**HEATR4 (HEAT repeat-containing protein 4) in Homo sapiens**

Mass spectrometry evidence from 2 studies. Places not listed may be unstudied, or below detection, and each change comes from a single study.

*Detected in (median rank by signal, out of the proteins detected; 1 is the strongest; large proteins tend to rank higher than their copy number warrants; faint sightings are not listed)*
  HUVEC | no. 4500 of 6500 (1 study)

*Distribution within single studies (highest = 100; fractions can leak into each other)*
  fractions of neural stem cells: nucleus 100, whole 97, cytosol 26

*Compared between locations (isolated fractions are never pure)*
  human neural stem cells; nucleus vs cytosol: 3.8× higher (n=4)